# Bos taurus EPB41L2 (Erythrocyte membrane protein band 4.1 like 2) [A0A3Q1LWK1]

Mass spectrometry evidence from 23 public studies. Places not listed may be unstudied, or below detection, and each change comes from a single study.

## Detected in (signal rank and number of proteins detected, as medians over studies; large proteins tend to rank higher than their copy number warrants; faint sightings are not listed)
  arcuate nucleus — no. 66 of 4300 (1 study)
  4-6 cell embryo — no. 49 of 1600 (1 study)
  8-12 cell embryo — no. 62 of 1600 (1 study)
  embryo — no. 82 of 1700 (1 study)
  testis — no. 140 of 4400 (1 study)
  kidney — no. 430 of 5200 (1 study)
  anterior pituitary — no. 380 of 3800 (1 study)
  oocytes — no. 200 of 700 (2 studies, 160 to 250)
  MDBK cells — no. 560 of 3100 (1 study)
  MDBK cells (Bos taurus with Caprine alphaherpesvirus 1) — no. 560 of 3100 (1 study)
  cerebral cortex — no. 380 of 1200 (1 study)
  cumulus cells — no. 640 of 2100 (1 study)
  granulosa cells — no. 910 of 4100 (1 study)
  rumen epithelium — no. 810 of 3000 (1 study)
  myoblasts — no. 1000 of 4800 (1 study)
  blastocyst — no. 820 of 2200 (2 studies, 140 to 1500)
  corpus luteum — no. 740 of 1700 (1 study)
  submandibular gland — no. 1200 of 3100 (1 study)
  vitreous humor — no. 780 of 1200 (1 study)

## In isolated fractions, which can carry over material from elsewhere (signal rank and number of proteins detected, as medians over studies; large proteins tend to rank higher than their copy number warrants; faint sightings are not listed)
  BL20 cells, extracellular vesicles (Bos taurus with Theileria annulata) — no. 24 of 810 (1 study)
  rod outer segments, membranes — no. 130 of 2900 (1 study)
  lens cortex, insoluble fraction — no. 94 of 1200 (1 study)
  lens cortex, soluble fraction — no. 160 of 710 (1 study)
  heart, mitochondria — no. 930 of 3500 (1 study)

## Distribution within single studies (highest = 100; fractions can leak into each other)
  ovarian cortex decellularized extracellular matrix 100, ovarian medulla decellularized extracellular matrix 62, endometrium decellularized extracellular matrix 32, oviduct decellularized extracellular matrix 26

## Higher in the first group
  corpus luteum of German Fleckvieh dairy cows; estrous cycle day 8-12 vs day 5-7: 1.6-fold (n=8)
  primary bovine myoblast lines derived from skeletal muscle and expanded in culture; conventional differentiation medium vs undifferentiated myoblasts in myoblast medium: 1.6-fold (n=2)

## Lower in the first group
  pools of 4 in vivo-developed embryos from Holstein donor cows; blastocyst vs 8-12 cell stage: 2.7-fold (n=4)

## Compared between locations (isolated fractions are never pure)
  soluble fraction of lens cortex fiber cells from bovine lenses; outer cortex region 2 vs inner cortex: 1.7-fold higher (n=4)
  Bos taurus decellularized extracellular matrix; ovarian cortex vs ovarian medulla: 1.7-fold higher (n=10)